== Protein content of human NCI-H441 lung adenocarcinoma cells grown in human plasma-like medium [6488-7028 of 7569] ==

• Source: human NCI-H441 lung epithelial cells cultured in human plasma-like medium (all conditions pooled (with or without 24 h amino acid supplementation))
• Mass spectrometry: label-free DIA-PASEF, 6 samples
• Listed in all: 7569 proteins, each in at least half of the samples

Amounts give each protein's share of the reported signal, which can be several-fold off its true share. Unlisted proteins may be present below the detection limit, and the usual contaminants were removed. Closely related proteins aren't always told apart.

• ABTB2 [Q8N961]	8.1 ppm
• CCDC117 [Q8IWD4]	8.1 ppm
• PDSS1 [Q5T2R2]	8.1 ppm
• B4GALT4 [O60513]	8.1 ppm
• PARP16 [Q8N5Y8]	8.1 ppm
• ANO6 [Q4KMQ2]	8.1 ppm
• GIGYF1 [O75420]	8.1 ppm
• UGT8 [Q16880]	8.1 ppm
• CLRN3 [Q8NCR9]	8.1 ppm
• LRP10 [Q7Z4F1]	8.1 ppm
• LATS1 [O95835]	8.1 ppm
• ERCC8 [Q13216]	8.1 ppm
• CASKIN2 [Q8WXE0]	8.1 ppm
• SPIRE1 [Q08AE8]	8.1 ppm
• SLC25A21 [Q9BQT8]	8.1 ppm
• GPX3 [P22352]	8.1 ppm
• ALKBH6 [Q3KRA9]	8.1 ppm
• MTMR10 [Q9NXD2]	8.1 ppm
• SLC25A26 [Q70HW3]	8.1 ppm
• SATB2 [Q9UPW6]	8.1 ppm
• STAT5B [P51692]	8.1 ppm
• ESPL1 [Q14674]	8 ppm
• OSBPL5 [Q9H0X9]	8 ppm
• CLN8 [Q9UBY8]	8 ppm
• SOX9 [P48436]	8 ppm
• BLOC1S4 [Q9NUP1]	8 ppm
• KDF1 [Q8NAX2]	8 ppm
• ITGA1 [P56199]	8 ppm
• AFF4 [Q9UHB7]	8 ppm
• BRWD1 [Q9NSI6]	8 ppm
• KDM8 [Q8N371]	8 ppm
• SERPINI1 [Q99574]	8 ppm
• ZNF48 [Q96MX3]	8 ppm
• KBTBD11 [O94819]	8 ppm
• TECPR1 [Q7Z6L1]	8 ppm
• CALD1 [Q05682]	8 ppm
• TOMM22 [Q9NS69]	7.9 ppm
• RECQL4 [O94761]	7.9 ppm
• MEX3D [Q86XN8]	7.9 ppm
• FBXL2 [Q9UKC9]	7.9 ppm
• RSBN1 [Q5VWQ0]	7.9 ppm
• ANKIB1 [Q9P2G1]	7.9 ppm
• ITM2B [Q9Y287]	7.9 ppm
• SKA1 [Q96BD8]	7.9 ppm
• FASTKD1 [Q53R41]	7.9 ppm
• RHBDD3 [Q9Y3P4]	7.9 ppm
• ZBTB1 [Q9Y2K1]	7.9 ppm
• ANXA9 [O76027]	7.9 ppm
• TTC39B [Q5VTQ0]	7.9 ppm
• ZFAND3 [Q9H8U3]	7.9 ppm
• LDLRAP1 [Q5SW96]	7.9 ppm
• TMEM131L [A2VDJ0]	7.9 ppm
• ARL5B [Q96KC2]	7.9 ppm
• FAM120C [Q9NX05]	7.9 ppm
• PRDM10 [Q9NQV6]	7.8 ppm
• PHAF1 [Q9BSU1]	7.8 ppm
• CUEDC1 [Q9NWM3]	7.8 ppm
• DNTTIP1 [Q9H147]	7.8 ppm
• ATG2B [Q96BY7]	7.8 ppm
• ELF2 [Q15723]	7.8 ppm
• SNX29 [Q8TEQ0]	7.8 ppm
• ST3GAL4 [Q11206]	7.8 ppm
• IFIT2 [P09913]	7.8 ppm
• SETD2 [Q9BYW2]	7.8 ppm
• CLK2 [P49760]	7.8 ppm
• RC3H1 [Q5TC82]	7.8 ppm
• CDC25C [P30307]	7.8 ppm
• RNF149 [Q8NC42]	7.8 ppm
• ORC1 [Q13415]	7.8 ppm
• ZNF189 [O75820]	7.8 ppm
• TFPT [P0C1Z6]	7.8 ppm
• NBEA [Q8NFP9]	7.8 ppm
• CPNE8 [Q86YQ8]	7.8 ppm
• ZFAND5 [O76080]	7.8 ppm
• SLC25A33 [Q9BSK2]	7.8 ppm
• SNX13 [Q9Y5W8]	7.7 ppm
• WDTC1 [Q8N5D0]	7.7 ppm
• NTNG1 [Q9Y2I2]	7.7 ppm
• MIB1 [Q86YT6]	7.7 ppm
• BHLHA15 [Q7RTS1]	7.7 ppm
• VPS41 [P49754]	7.7 ppm
• TXNDC16 [Q9P2K2]	7.7 ppm
• FAM185A [Q8N0U4]	7.7 ppm
• MTMR9 [Q96QG7]	7.7 ppm
• BRIP1 [Q9BX63]	7.7 ppm
• C2orf49 [Q9BVC5]	7.7 ppm
• EPHX3 [Q9H6B9]	7.7 ppm
• YIPF3 [Q9GZM5]	7.7 ppm
• PSMG4 [Q5JS54]	7.7 ppm
• RAB17 [Q9H0T7]	7.7 ppm
• ADSS1 [Q8N142]	7.7 ppm
• EAF1 [Q96JC9]	7.6 ppm
• RNF39 [Q9H2S5]	7.6 ppm
• HAUS2 [Q9NVX0]	7.6 ppm
• TRIM3 [O75382]	7.6 ppm
• AP4E1 [Q9UPM8]	7.6 ppm
• BNIP3 [Q12983]	7.6 ppm
• TDRD1 [Q9BXT4]	7.6 ppm
• JMJD4 [Q9H9V9]	7.6 ppm
• ETV3 [P41162]	7.6 ppm
• OXCT1 [P55809]	7.6 ppm
• SENP1 [Q9P0U3]	7.6 ppm
• CHEK1 [O14757]	7.6 ppm
• TMEM53 [Q6P2H8]	7.6 ppm
• SEPSECS [Q9HD40]	7.6 ppm
• ZNF668 [Q96K58]	7.6 ppm
• LIPT2 [A6NK58]	7.6 ppm
• RASA2 [Q15283]	7.6 ppm
• ZHX1-C8orf76/C8orf76 [Q96EF9]	7.6 ppm
• TNFRSF6B [O95407]	7.6 ppm
• NRBF2 [Q96F24]	7.6 ppm
• TMUB2 [Q71RG4]	7.6 ppm
• SLC39A6 [Q13433]	7.5 ppm
• MAN2B2 [Q9Y2E5]	7.5 ppm
• PRPF18 [Q99633]	7.5 ppm
• ALPK1 [Q96QP1]	7.5 ppm
• NHLRC3 [Q5JS37]	7.5 ppm
• KDM5B [Q9UGL1]	7.5 ppm
• FANCA [O15360]	7.5 ppm
• BANP [Q8N9N5]	7.5 ppm
• SINHCAF [Q9NP50]	7.5 ppm
• BLTP1 [Q2LD37]	7.5 ppm
• ACTR3C/ACTR3B [Q9C0K3]	7.5 ppm
• ABL2 [P42684]	7.5 ppm
• SERPINB2 [P05120]	7.5 ppm
• OSCP1 [Q8WVF1]	7.5 ppm
• ADGRG6 [Q86SQ4]	7.5 ppm
• TGFBR1 [P36897]	7.5 ppm
• MSL2 [Q9HCI7]	7.4 ppm
• DYNC2LI1 [Q8TCX1]	7.4 ppm
• IGF1R [P08069]	7.4 ppm
• CTSO [P43234]	7.4 ppm
• GSPT2 [Q8IYD1]	7.4 ppm
• ING3 [Q9NXR8]	7.4 ppm
• SNX33 [Q8WV41]	7.4 ppm
• TFPI [P10646]	7.4 ppm
• TBXAS1 [P24557]	7.4 ppm
• NCOA2 [Q15596]	7.4 ppm
• ATPSCKMT [Q6P4H8]	7.4 ppm
• LIPH [Q8WWY8]	7.4 ppm
• SPRED1 [Q7Z699]	7.4 ppm
• SRSF8 [Q9BRL6]	7.4 ppm
• FBXL4 [Q9UKA2]	7.4 ppm
• ERF [P50548]	7.4 ppm
• AGAP1 [Q9UPQ3]	7.4 ppm
• PIK3C2B [O00750]	7.4 ppm
• STOML1 [Q9UBI4]	7.4 ppm
• IFT80 [Q9P2H3]	7.4 ppm
• DNAJC1 [Q96KC8]	7.4 ppm
• ARRB2 [P32121]	7.3 ppm
• TMEM94 [Q12767]	7.3 ppm
• SOS2 [Q07890]	7.3 ppm
• TPPP3 [Q9BW30]	7.3 ppm
• SP140L [Q9H930]	7.3 ppm
• TIGD2 [Q4W5G0]	7.3 ppm
• MTRF1L [Q9UGC7]	7.3 ppm
• DMXL1 [Q9Y485]	7.3 ppm
• KMT2C [Q8NEZ4]	7.3 ppm
• HSPA12A [O43301]	7.3 ppm
• UBTD2 [Q8WUN7]	7.3 ppm
• HMGCS2 [P54868]	7.3 ppm
• SLC35B1 [P78383]	7.3 ppm
• NEU3 [Q9UQ49]	7.2 ppm
• ZMYND11 [Q15326]	7.2 ppm
• IFIT3 [O14879]	7.2 ppm
• ADCY3 [O60266]	7.2 ppm
• SKA3 [Q8IX90]	7.2 ppm
• INO80B [Q9C086]	7.2 ppm
• KAT6A [Q92794]	7.2 ppm
• SH3YL1 [Q96HL8]	7.2 ppm
• YY1AP1 [Q9H869]	7.2 ppm
• GRAMD1A [Q96CP6]	7.2 ppm
• ZSCAN31 [Q96LW9]	7.2 ppm
• TTL [Q8NG68]	7.2 ppm
• IRF5 [Q13568]	7.2 ppm
• KNL1 [Q8NG31]	7.2 ppm
• FBXO33 [Q7Z6M2]	7.2 ppm
• FOSL2 [P15408]	7.1 ppm
• SAMD12 [Q8N8I0]	7.1 ppm
• IFT46 [Q9NQC8]	7.1 ppm
• ALAS1 [P13196]	7.1 ppm
• FAM8A1 [Q9UBU6]	7.1 ppm
• OSBPL7 [Q9BZF2]	7.1 ppm
• HYI [Q5T013]	7.1 ppm
• SFTPB [P07988]	7.1 ppm
• PTK6 [Q13882]	7.1 ppm
• SYNJ2 [O15056]	7.1 ppm
• TTC28 [Q96AY4]	7.1 ppm
• KLHL26 [Q53HC5]	7.1 ppm
• BRD9 [Q9H8M2]	7.1 ppm
• DHRS2 [Q13268]	7.1 ppm
• ZDHHC21 [Q8IVQ6]	7.1 ppm
• INO80E [Q8NBZ0]	7.1 ppm
• GRK6 [P43250]	7.1 ppm
• MAPK7 [Q13164]	7.1 ppm
• B3GNT5 [Q9BYG0]	7 ppm
• ATL1 [Q8WXF7]	7 ppm
• ING2 [Q9H160]	7 ppm
• YJU2B [P13994]	7 ppm
• SUPT7L [O94864]	7 ppm
• CNST [Q6PJW8]	7 ppm
• SNX16 [P57768]	7 ppm
• TUBE1 [Q9UJT0]	7 ppm
• PROM1 [O43490]	7 ppm
• SENP8 [Q96LD8]	7 ppm
• DAAM1 [Q9Y4D1]	7 ppm
• SGMS1 [Q86VZ5]	7 ppm
• KPTN [Q9Y664]	7 ppm
• L3MBTL3 [Q96JM7]	7 ppm
• ZBTB11 [O95625]	7 ppm
• POGK [Q9P215]	7 ppm
• NTN4 [Q9HB63]	7 ppm
• PRKCH [P24723]	7 ppm
• HMG20B [Q9P0W2]	7 ppm
• HAUS3 [Q68CZ6]	7 ppm
• AEBP2 [Q6ZN18]	7 ppm
• TMEM120B [A0PK00]	7 ppm
• ZBTB21 [Q9ULJ3]	7 ppm
• PMM1 [Q92871]	7 ppm
• CWF19L2 [Q2TBE0]	6.9 ppm
• RASAL1 [O95294]	6.9 ppm
• IRS4 [O14654]	6.9 ppm
• PLEKHS1 [Q5SXH7]	6.9 ppm
• ZNF277 [Q9NRM2]	6.9 ppm
• SETX [Q7Z333]	6.9 ppm
• SUPT3H [O75486]	6.9 ppm
• DDHD1 [Q8NEL9]	6.9 ppm
• C2CD3 [Q4AC94]	6.9 ppm
• PHF19 [Q5T6S3]	6.9 ppm
• AMN1 [Q8IY45]	6.9 ppm
• NEPRO [Q6NW34]	6.9 ppm
• CLIP4 [Q8N3C7]	6.9 ppm
• POLR3K [Q9Y2Y1]	6.9 ppm
• SCAP [Q12770]	6.9 ppm
• ZER1 [Q7Z7L7]	6.9 ppm
• NEURL4 [Q96JN8]	6.9 ppm
• CPE [P16870]	6.9 ppm
• NOVA2 [Q9UNW9]	6.9 ppm
• FDX2 [Q6P4F2]	6.9 ppm
• DOCK11 [Q5JSL3]	6.9 ppm
• TATDN3 [Q17R31]	6.9 ppm
• PGS1 [Q32NB8]	6.9 ppm
• RBM38 [Q9H0Z9]	6.9 ppm
• C9orf72 [Q96LT7]	6.9 ppm
• NAA38 [Q9BRA0]	6.8 ppm
• ARL14EP [Q8N8R7]	6.8 ppm
• SENP5 [Q96HI0]	6.8 ppm
• ALKBH3 [Q96Q83]	6.8 ppm
• HMGXB4 [Q9UGU5]	6.8 ppm
• TMCO3 [Q6UWJ1]	6.8 ppm
• THUMPD2 [Q9BTF0]	6.8 ppm
• SMYD4 [Q8IYR2]	6.8 ppm
• ZRSR2P1/ZRSR2 [Q15695]	6.8 ppm
• AFG1L [Q8WV93]	6.8 ppm
• PPP2R5B [Q15173]	6.8 ppm
• RPAP2 [Q8IXW5]	6.8 ppm
• PNISR [Q8TF01]	6.8 ppm
• PTPRH [Q9HD43]	6.8 ppm
• MGAT5 [Q09328]	6.8 ppm
• TXNIP [Q9H3M7]	6.8 ppm
• OSGEPL1 [Q9H4B0]	6.8 ppm
• TIMP2 [P16035]	6.8 ppm
• UIMC1 [Q96RL1]	6.8 ppm
• NEK1 [Q96PY6]	6.8 ppm
• GNA14 [O95837]	6.8 ppm
• ZZZ3 [Q8IYH5]	6.8 ppm
• SH3D21 [A4FU49]	6.8 ppm
• SLAMF7 [Q9NQ25]	6.8 ppm
• ABCB6 [Q9NP58]	6.8 ppm
• TMT1A [Q9H8H3]	6.7 ppm
• ITPKA [P23677]	6.7 ppm
• SMTN [P53814]	6.7 ppm
• FIGNL1 [Q6PIW4]	6.7 ppm
• TNRC6A [Q8NDV7]	6.7 ppm
• PPIP5K1 [Q6PFW1]	6.7 ppm
• GRTP1 [Q5TC63]	6.7 ppm
• NGRN [Q9NPE2]	6.7 ppm
• ANKRD49 [Q8WVL7]	6.7 ppm
• KLHL9 [Q9P2J3]	6.7 ppm
• MAN2A2 [P49641]	6.7 ppm
• WWC1 [Q8IX03]	6.7 ppm
• FBXW9 [Q5XUX1]	6.7 ppm
• KIRREL1 [Q96J84]	6.7 ppm
• PIGL [Q9Y2B2]	6.7 ppm
• PTCD2 [Q8WV60]	6.7 ppm
• SYT7 [O43581]	6.7 ppm
• TTC14 [Q96N46]	6.7 ppm
• ARHGAP26 [Q9UNA1]	6.6 ppm
• C6orf132 [Q5T0Z8]	6.6 ppm
• ZHX1 [Q9UKY1]	6.6 ppm
• ASB3 [Q9Y575]	6.6 ppm
• PWWP2A [Q96N64]	6.6 ppm
• CSTF2T [Q9H0L4]	6.6 ppm
• ARMC9 [Q7Z3E5]	6.6 ppm
• CPA4 [Q9UI42]	6.6 ppm
• FHL1 [Q13642]	6.6 ppm
• TINAGL1 [Q9GZM7]	6.6 ppm
• ANGPTL4 [Q9BY76]	6.6 ppm
• PCNX3 [Q9H6A9]	6.5 ppm
• DENND4A [Q7Z401]	6.5 ppm
• CAMKK1 [Q8N5S9]	6.5 ppm
• SIDT2 [Q8NBJ9]	6.5 ppm
• WDR62 [O43379]	6.5 ppm
• FA2H [Q7L5A8]	6.5 ppm
• PPP1R11 [O60927]	6.5 ppm
• NFIA [Q12857]	6.5 ppm
• CCSER1 [Q9C0I3]	6.5 ppm
• CEP350 [Q5VT06]	6.5 ppm
• ADD2 [P35612]	6.5 ppm
• OBSL1 [O75147]	6.5 ppm
• BAG4 [O95429]	6.5 ppm
• UBE2J2 [Q8N2K1]	6.5 ppm
• KIF1A [Q12756]	6.5 ppm
• CDK5RAP2 [Q96SN8]	6.5 ppm
• PGPEP1 [Q9NXJ5]	6.4 ppm
• CA8 [P35219]	6.4 ppm
• KCTD3 [Q9Y597]	6.4 ppm
• LRR1 [Q96L50]	6.4 ppm
• RASA4B/RASA4 [C9J798]	6.4 ppm
• ST7 [Q9NRC1]	6.4 ppm
• DPYSL5 [Q9BPU6]	6.4 ppm
• SIK3 [Q9Y2K2]	6.4 ppm
• CENPO [Q9BU64]	6.4 ppm
• DEPDC5 [O75140]	6.4 ppm
• SLC2A3 [P11169]	6.4 ppm
• SPRYD3 [Q8NCJ5]	6.4 ppm
• CLYBL [Q8N0X4]	6.4 ppm
• TAF10 [Q12962]	6.4 ppm
• UBE2F [Q969M7]	6.4 ppm
• NSMAF [Q92636]	6.4 ppm
• TRAM2 [Q15035]	6.4 ppm
• WRAP73 [Q9P2S5]	6.4 ppm
• RAB39A [Q14964]	6.4 ppm
• TNIK [Q9UKE5]	6.3 ppm
• ARSL [P51690]	6.3 ppm
• PPFIBP2 [Q8ND30]	6.3 ppm
• PLEKHN1 [Q494U1]	6.3 ppm
• FN3K [Q9H479]	6.3 ppm
• CHST3 [Q7LGC8]	6.3 ppm
• HAUS7 [Q99871]	6.3 ppm
• ABHD17B [Q5VST6]	6.3 ppm
• PSENEN [Q9NZ42]	6.3 ppm
• PEDS1 [A5PLL7]	6.3 ppm
• MSL1 [Q68DK7]	6.3 ppm
• TERF1 [P54274]	6.3 ppm
• CEP68 [Q76N32]	6.3 ppm
• ASAP2 [O43150]	6.3 ppm
• DGKZ [Q13574]	6.3 ppm
• DEPTOR [Q8TB45]	6.3 ppm
• RAP1GAP [P47736]	6.3 ppm
• TENT2 [Q6PIY7]	6.3 ppm
• USP30 [Q70CQ3]	6.3 ppm
• DAB2IP [Q5VWQ8]	6.2 ppm
• LRIF1 [Q5T3J3]	6.2 ppm
• RHBDF1 [Q96CC6]	6.2 ppm
• PXMP2 [Q9NR77]	6.2 ppm
• TSR2 [Q969E8]	6.2 ppm
• NKTR [P30414]	6.2 ppm
• LZTS2 [Q9BRK4]	6.2 ppm
• TMEM129 [A0AVI4]	6.2 ppm
• SASS6 [Q6UVJ0]	6.2 ppm
• RAD51B [O15315]	6.2 ppm
• SLC35A1 [P78382]	6.2 ppm
• ZFHX3 [Q15911]	6.2 ppm
• LAT2 [Q9GZY6]	6.2 ppm
• TDRD7 [Q8NHU6]	6.2 ppm
• RTN3 [O95197]	6.2 ppm
• PRKAR1B [P31321]	6.2 ppm
• IFT122 [Q9HBG6]	6.2 ppm
• PALD1 [Q9ULE6]	6.2 ppm
• ZNHIT1 [O43257]	6.1 ppm
• TMEM256 [Q8N2U0]	6.1 ppm
• HDGFL3 [Q9Y3E1]	6.1 ppm
• MSL3 [Q8N5Y2]	6.1 ppm
• CDH2 [P19022]	6.1 ppm
• ZNF318 [Q5VUA4]	6.1 ppm
• TRPC4AP [Q8TEL6]	6.1 ppm
• FBXW8 [Q8N3Y1]	6.1 ppm
• UBE3B [Q7Z3V4]	6.1 ppm
• COX17 [Q14061]	6.1 ppm
• ARID5B [Q14865]	6.1 ppm
• PGGHG [Q32M88]	6 ppm
• CPEB4 [Q17RY0]	6 ppm
• AASDH [Q4L235]	6 ppm
• ZNF761 [Q86XN6]	6 ppm
• PGAP6 [Q9HCN3]	6 ppm
• TANK [Q92844]	6 ppm
• HSD3B7 [Q9H2F3]	6 ppm
• AP3B2 [Q13367]	6 ppm
• TRMT13 [Q9NUP7]	6 ppm
• MECOM [Q03112]	6 ppm
• ZSCAN18 [Q8TBC5]	6 ppm
• TRAPPC2/TRAPPC2B [P0DI81]	6 ppm
• WRN [Q14191]	6 ppm
• LRP8 [Q14114]	6 ppm
• LIMD1 [Q9UGP4]	6 ppm
• TRAF1 [Q13077]	6 ppm
• AFF1 [P51825]	6 ppm
• AMOT [Q4VCS5]	6 ppm
• IFT140 [Q96RY7]	6 ppm
• RAVER2 [Q9HCJ3]	6 ppm
• ZNF143 [P52747]	6 ppm
• FURIN [P09958]	6 ppm
• DUSP22 [Q9NRW4]	6 ppm
• BORCS7 [Q96B45]	6 ppm
• SGK3 [Q96BR1]	6 ppm
• FYN [P06241]	6 ppm
• FMN1 [Q68DA7]	5.9 ppm
• SPRY4 [Q9C004]	5.9 ppm
• GTF2IRD2B/GTF2IRD2 [Q6EKJ0]	5.9 ppm
• APBB2 [Q92870]	5.9 ppm
• ACSM3 [Q53FZ2]	5.9 ppm
• TXNDC11 [Q6PKC3]	5.9 ppm
• NOL4L [Q96MY1]	5.9 ppm
• SGSM3 [Q96HU1]	5.9 ppm
• PLEKHM1 [Q9Y4G2]	5.9 ppm
• ZNF414 [Q96IQ9]	5.9 ppm
• STXBP4 [Q6ZWJ1]	5.9 ppm
• AGPAT4 [Q9NRZ5]	5.9 ppm
• MRPS21 [P82921]	5.9 ppm
• ANKRD11 [Q6UB99]	5.9 ppm
• STK11 [Q15831]	5.9 ppm
• NKAPD1 [Q6ZUT1]	5.9 ppm
• RERE [Q9P2R6]	5.9 ppm
• PRPF40B [Q6NWY9]	5.9 ppm
• RSRC2 [Q7L4I2]	5.9 ppm
• RADX [Q6NSI4]	5.9 ppm
• ARID2 [Q68CP9]	5.9 ppm
• PRKACB [P22694]	5.9 ppm
• MRTFA [Q969V6]	5.9 ppm
• ABCG1 [P45844]	5.9 ppm
• DNAJB9 [Q9UBS3]	5.8 ppm
• LIMK2 [P53671]	5.8 ppm
• AP1AR [Q63HQ0]	5.8 ppm
• KIF1C [O43896]	5.8 ppm
• NFAT5 [O94916]	5.8 ppm
• FBXO30 [Q8TB52]	5.8 ppm
• BTD [P43251]	5.8 ppm
• GTF3A [Q92664]	5.8 ppm
• EFNB1 [P98172]	5.7 ppm
• MAGED1 [Q9Y5V3]	5.7 ppm
• DHDDS [Q86SQ9]	5.7 ppm
• KALRN [O60229]	5.7 ppm
• TMEM237 [Q96Q45]	5.7 ppm
• ITSN1 [Q15811]	5.7 ppm
• PIKFYVE [Q9Y2I7]	5.7 ppm
• MANSC1 [Q9H8J5]	5.7 ppm
• LCMT2 [O60294]	5.7 ppm
• MAP3K6 [O95382]	5.7 ppm
• PBLD [P30039]	5.7 ppm
• LRRC8B [Q6P9F7]	5.7 ppm
• COMMD6 [Q7Z4G1]	5.7 ppm
• FBXW2 [Q9UKT8]	5.7 ppm
• ING1 [Q9UK53]	5.7 ppm
• AKAP12 [Q02952]	5.7 ppm
• TPST1 [O60507]	5.7 ppm
• GNPTAB [Q3T906]	5.7 ppm
• TMEM39A [Q9NV64]	5.7 ppm
• HKDC1 [Q2TB90]	5.6 ppm
• PCDH1 [Q08174]	5.6 ppm
• TRIB3 [Q96RU7]	5.6 ppm
• PPP1R13B [Q96KQ4]	5.6 ppm
• PLXNB1 [O43157]	5.6 ppm
• DYNC2I1 [Q8WVS4]	5.6 ppm
• TRAFD1 [O14545]	5.6 ppm
• RGPD5 [Q99666]	5.6 ppm
• ZNF644 [Q9H582]	5.6 ppm
• CDKN1B [P46527]	5.6 ppm
• TPPP [O94811]	5.6 ppm
• DNAJC6 [O75061]	5.6 ppm
• TDRD3 [Q9H7E2]	5.6 ppm
• ALPI [P09923]	5.6 ppm
• KBTBD4 [Q9NVX7]	5.6 ppm
• SLPI [P03973]	5.6 ppm
• MAP3K11 [Q16584]	5.6 ppm
• ARID4A [P29374]	5.6 ppm
• NR1H2 [P55055]	5.5 ppm
• FOXC1 [Q12948]	5.5 ppm
• GRB10 [Q13322]	5.5 ppm
• ISG20 [Q96AZ6]	5.5 ppm
• ITPR1 [Q14643]	5.5 ppm
• QSER1 [Q2KHR3]	5.5 ppm
• MTCL1 [Q9Y4B5]	5.5 ppm
• FOXJ2 [Q9P0K8]	5.5 ppm
• MAST3 [O60307]	5.5 ppm
• C1orf43 [Q9BWL3]	5.5 ppm
• HELB [Q8NG08]	5.5 ppm
• DDX11 [Q96FC9]	5.5 ppm
• WEE1 [P30291]	5.5 ppm
• CCNT2 [O60583]	5.5 ppm
• RIPK4 [P57078]	5.5 ppm
• MPV17L2 [Q567V2]	5.5 ppm
• CD74 [P04233]	5.4 ppm
• ARMC5 [Q96C12]	5.4 ppm
• UBA7 [P41226]	5.4 ppm
• ELAVL2 [Q12926]	5.4 ppm
• LY75 [O60449]	5.4 ppm
• DNA2 [P51530]	5.4 ppm
• KIAA0930 [Q6ICG6]	5.4 ppm
• CENPK [Q9BS16]	5.4 ppm
• BAP1 [Q92560]	5.4 ppm
• MBTPS1 [Q14703]	5.4 ppm
• MX2 [P20592]	5.4 ppm
• CROT [Q9UKG9]	5.4 ppm
• DTD2 [Q96FN9]	5.4 ppm
• KANSL1 [Q7Z3B3]	5.4 ppm
• CEP290 [O15078]	5.4 ppm
• PRR5L [Q6MZQ0]	5.4 ppm
• GZF1 [Q9H116]	5.4 ppm
• DOLK [Q9UPQ8]	5.4 ppm
• RINL [Q6ZS11]	5.3 ppm
• AP4B1 [Q9Y6B7]	5.3 ppm
• MX1 [P20591]	5.3 ppm
• IQCB1 [Q15051]	5.3 ppm
• DIPK1A [Q5T7M9]	5.3 ppm
• CCDC50 [Q8IVM0]	5.3 ppm
• TRIM29 [Q14134]	5.3 ppm
• SESTD1 [Q86VW0]	5.3 ppm
• MAD2L1BP [Q15013]	5.3 ppm
• TMEM115 [Q12893]	5.3 ppm
• TEC [P42680]	5.3 ppm
• AMBRA1 [Q9C0C7]	5.3 ppm
• GLMP [Q8WWB7]	5.3 ppm
• TBC1D22B [Q9NU19]	5.3 ppm
• DVL1 [O14640]	5.3 ppm
• ZNF281 [Q9Y2X9]	5.2 ppm
• IDUA [P35475]	5.2 ppm
• SP2 [Q02086]	5.2 ppm
• SIKE1 [Q9BRV8]	5.2 ppm
• TYSND1 [Q2T9J0]	5.2 ppm
• TMPRSS4 [Q9NRS4]	5.2 ppm
• ICE2 [Q659A1]	5.2 ppm
• CHD6 [Q8TD26]	5.2 ppm
• WWTR1 [Q9GZV5]	5.2 ppm
• TNRC18 [O15417]	5.2 ppm
• MORN1 [Q5T089]	5.2 ppm
• MFSD8 [Q8NHS3]	5.2 ppm
• MFGE8 [Q08431]	5.2 ppm
• RAD51 [Q06609]	5.2 ppm
• FKTN [O75072]	5.2 ppm
• CMTM6 [Q9NX76]	5.2 ppm